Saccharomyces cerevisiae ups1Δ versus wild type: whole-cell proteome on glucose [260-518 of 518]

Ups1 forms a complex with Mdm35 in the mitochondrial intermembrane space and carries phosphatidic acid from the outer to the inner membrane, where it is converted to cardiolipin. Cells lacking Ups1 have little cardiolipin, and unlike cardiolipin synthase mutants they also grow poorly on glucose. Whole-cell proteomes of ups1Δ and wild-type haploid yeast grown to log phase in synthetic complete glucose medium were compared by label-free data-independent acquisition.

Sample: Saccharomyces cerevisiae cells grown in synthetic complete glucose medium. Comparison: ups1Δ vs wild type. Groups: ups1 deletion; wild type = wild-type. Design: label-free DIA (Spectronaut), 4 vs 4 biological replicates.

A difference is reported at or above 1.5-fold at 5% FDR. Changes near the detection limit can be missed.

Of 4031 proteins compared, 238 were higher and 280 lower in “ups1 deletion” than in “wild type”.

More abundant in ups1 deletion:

| Gene | Fold |
| --- | --- |
| YBR241C | 1.8-fold |
| CMP2 | 1.8-fold |
| DDR48 | 1.8-fold |
| ATG42 | 1.8-fold |
| SSA4 | 1.8-fold |
| ZTA1 | 1.8-fold |
| ATG7 | 1.8-fold |
| GGA1 | 1.8-fold |
| PLB1 | 1.8-fold |
| YGL185C | 1.8-fold |
| SFK1 | 1.8-fold |
| SSA1 | 1.8-fold |
| CMK1 | 1.8-fold |
| YLR345W | 1.8-fold |
| ALD2 | 1.8-fold |
| YBR085C-A | 1.8-fold |
| YDR262W | 1.8-fold |
| VPS8 | 1.7-fold |
| SSE2 | 1.7-fold |
| SMF3 | 1.7-fold |
| MRP8 | 1.7-fold |
| SNQ2 | 1.7-fold |
| HIS5 | 1.7-fold |
| PIR1 | 1.7-fold |
| YFH7 | 1.7-fold |
| TIP41 | 1.7-fold |
| YIL055C | 1.7-fold |
| ATG21 | 1.7-fold |
| IDH1 | 1.7-fold |
| AAP1 | 1.7-fold |
| MRL1 | 1.7-fold |
| TDA2 | 1.7-fold |
| ASN1 | 1.7-fold |
| HSP10 | 1.7-fold |
| PUP2 | 1.7-fold |
| PEX4 | 1.7-fold |
| HMF1 | 1.7-fold |
| LAM5 | 1.7-fold |
| APS2 | 1.7-fold |
| MDJ1 | 1.7-fold |
| GID7 | 1.7-fold |
| VID30 | 1.7-fold |
| YPR127W | 1.7-fold |
| EMI2 | 1.7-fold |
| YSC84 | 1.7-fold |
| YBR056W | 1.7-fold |
| GCY1 | 1.7-fold |
| YLR179C | 1.6-fold |
| MPC2 | 1.6-fold |
| GSY2 | 1.6-fold |
| YCH1 | 1.6-fold |
| YMR196W | 1.6-fold |
| PTM1 | 1.6-fold |
| HDA3 | 1.6-fold |
| PST1 | 1.6-fold |
| UBC8 | 1.6-fold |
| SDS24 | 1.6-fold |
| INP54 | 1.6-fold |
| ARG3 | 1.6-fold |
| POF1 | 1.6-fold |
| PRY3 | 1.6-fold |
| DYN2 | 1.6-fold |
| PNC1 | 1.6-fold |
| RIM15 | 1.6-fold |
| CMK2 | 1.6-fold |
| YPR098C | 1.6-fold |
| GPT2 | 1.6-fold |
| DAD3 | 1.6-fold |
| FBP26 | 1.6-fold |
| FRD1 | 1.6-fold |
| PGC1 | 1.6-fold |
| YGL039W | 1.6-fold |
| HIS2 | 1.6-fold |
| HCH1 | 1.6-fold |
| GRX1 | 1.6-fold |
| YDR061W | 1.6-fold |
| LAP3 | 1.6-fold |
| TPS2 | 1.6-fold |
| GEP4 | 1.6-fold |
| BMH2 | 1.6-fold |
| DUG1 | 1.6-fold |
| SIP2 | 1.6-fold |
| OYE2 | 1.6-fold |
| IRC24 | 1.6-fold |
| XDJ1 | 1.6-fold |
| YPD1 | 1.6-fold |
| SNA2 | 1.6-fold |
| SPS19 | 1.6-fold |
| MMS21 | 1.6-fold |
| LDH1 | 1.5-fold |
| AHP1 | 1.5-fold |
| GPH1 | 1.5-fold |
| ZWF1 | 1.5-fold |
| BGL2 | 1.5-fold |
| YKL091C | 1.5-fold |
| CHS5 | 1.5-fold |
| TPS1 | 1.5-fold |
| CPD1 | 1.5-fold |
| RBL2 | 1.5-fold |
| ATG4 | 1.5-fold |
| SIS1 | 1.5-fold |
| DUF1 | 1.5-fold |
| LSB3 | 1.5-fold |
| UBX2 | 1.5-fold |
| ARG7 | 1.5-fold |
| SIC1 | 1.5-fold |
| YER152C | 1.5-fold |
| GYL1 | 1.5-fold |

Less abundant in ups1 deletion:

| Symbol | Fold |
| --- | --- |
| RIB4 | 1.8-fold |
| SDH1 | 1.8-fold |
| PHB2 | 1.8-fold |
| MAE1 | 1.8-fold |
| GGC1 | 1.8-fold |
| NFU1 | 1.8-fold |
| COR1 | 1.8-fold |
| BSC6 | 1.8-fold |
| RSM24 | 1.8-fold |
| FPR4 | 1.8-fold |
| RSM23 | 1.8-fold |
| MET6 | 1.8-fold |
| UTP14 | 1.8-fold |
| MZM1 | 1.8-fold |
| RLP24 | 1.8-fold |
| DBP3 | 1.8-fold |
| ALD5 | 1.8-fold |
| LAG2 | 1.8-fold |
| TY1B-MR1 | 1.8-fold |
| ATP15 | 1.8-fold |
| RRI2 | 1.7-fold |
| GLY1 | 1.7-fold |
| RAS1 | 1.7-fold |
| TIM10 | 1.7-fold |
| ATP3 | 1.7-fold |
| ILV5 | 1.7-fold |
| RRP15 | 1.7-fold |
| ITR1 | 1.7-fold |
| PTC5 | 1.7-fold |
| REI1 | 1.7-fold |
| RNR1 | 1.7-fold |
| AIM46 | 1.7-fold |
| PNO1 | 1.7-fold |
| ZEO1 | 1.7-fold |
| TPO4 | 1.7-fold |
| ACO2 | 1.7-fold |
| KGD2 | 1.7-fold |
| CPR4 | 1.7-fold |
| YPK3 | 1.7-fold |
| TY1B-DR4 | 1.7-fold |
| ATP18 | 1.7-fold |
| NOP4 | 1.7-fold |
| IMD4 | 1.7-fold |
| RCF1 | 1.7-fold |
| RPS17A/RPS17B | 1.7-fold |
| RPL15A | 1.7-fold |
| MIA40 | 1.7-fold |
| TY1B-ML1 | 1.7-fold |
| OGG1 | 1.7-fold |
| MTF2 | 1.7-fold |
| GCV2 | 1.7-fold |
| RIM1 | 1.7-fold |
| RMD9 | 1.7-fold |
| MRPL51 | 1.7-fold |
| MRPL17 | 1.6-fold |
| AFG3 | 1.6-fold |
| ATO3 | 1.6-fold |
| RPS5 | 1.6-fold |
| SSB2 | 1.6-fold |
| GAR1 | 1.6-fold |
| MGL2 | 1.6-fold |
| TY1A-LR4 | 1.6-fold |
| ACH1 | 1.6-fold |
| EBP2 | 1.6-fold |
| NOP14 | 1.6-fold |
| YLR407W | 1.6-fold |
| GNP1 | 1.6-fold |
| URA7 | 1.6-fold |
| ECM1 | 1.6-fold |
| ASP1 | 1.6-fold |
| TRM82 | 1.6-fold |
| RPS24A/RPS24B | 1.6-fold |
| ATP17 | 1.6-fold |
| PHO84 | 1.6-fold |
| SPE1 | 1.6-fold |
| SLX9 | 1.6-fold |
| RPS18A/RPS18B | 1.6-fold |
| TY1B-ML2 | 1.6-fold |
| YLR363W-A | 1.6-fold |
| ACS1 | 1.6-fold |
| TOD6 | 1.6-fold |
| CPR8 | 1.6-fold |
| UBP10 | 1.6-fold |
| SRO9 | 1.6-fold |
| RPL6A | 1.6-fold |
| MAS2 | 1.6-fold |
| MSC6 | 1.6-fold |
| ALT2 | 1.6-fold |
| TMA46 | 1.6-fold |
| TPO5 | 1.6-fold |
| RPL26B | 1.6-fold |
| PHO5 | 1.6-fold |
| DRS1 | 1.6-fold |
| RPA190 | 1.6-fold |
| RPS28A | 1.6-fold |
| ERG1 | 1.6-fold |
| ERG11 | 1.6-fold |
| OLE1 | 1.6-fold |
| RPS13 | 1.6-fold |
| RMT2 | 1.6-fold |
| RPS29A | 1.6-fold |
| TIM54 | 1.6-fold |
| UTP15 | 1.6-fold |
| RPL1A/RPL1B | 1.6-fold |
| RPL18A/RPL18B | 1.6-fold |
| RPS9A | 1.6-fold |
| RSM25 | 1.6-fold |
| YER156C | 1.6-fold |
| KGD1 | 1.6-fold |
| UTP21 | 1.6-fold |
| LSG1 | 1.6-fold |
| SAS10 | 1.6-fold |
| LEU1 | 1.6-fold |
| MRPL40 | 1.6-fold |
| ILV6 | 1.6-fold |
| LYS4 | 1.6-fold |
| RPL24A | 1.6-fold |
| NSR1 | 1.5-fold |
| RPL27A/RPL27B | 1.5-fold |
| ERG5 | 1.5-fold |
| MKT1 | 1.5-fold |
| FUR1 | 1.5-fold |
| CSL4 | 1.5-fold |
| RRP8 | 1.5-fold |
| NOP7 | 1.5-fold |
| POR1 | 1.5-fold |
| UTR2 | 1.5-fold |
| RPS6A/RPS6B | 1.5-fold |
| CWP1 | 1.5-fold |
| ABF2 | 1.5-fold |
| MDH2 | 1.5-fold |
| RPA43 | 1.5-fold |
| SET3 | 1.5-fold |
| RPA49 | 1.5-fold |
| NOP13 | 1.5-fold |
| ROK1 | 1.5-fold |
| MLP2 | 1.5-fold |
| MPP10 | 1.5-fold |
| YMR074C | 1.5-fold |
| RPP0 | 1.5-fold |
| URA1 | 1.5-fold |
| RPL2A/RPL2B | 1.5-fold |
| RPF1 | 1.5-fold |
| IMP4 | 1.5-fold |
| RPS11A/RPS11B | 1.5-fold |
| RPS1A | 1.5-fold |
| PDS5 | 1.5-fold |
| MRPL4 | 1.5-fold |
| PIN2 | 1.5-fold |
| ENA5 | 1.5-fold |
| HAS1 | 1.5-fold |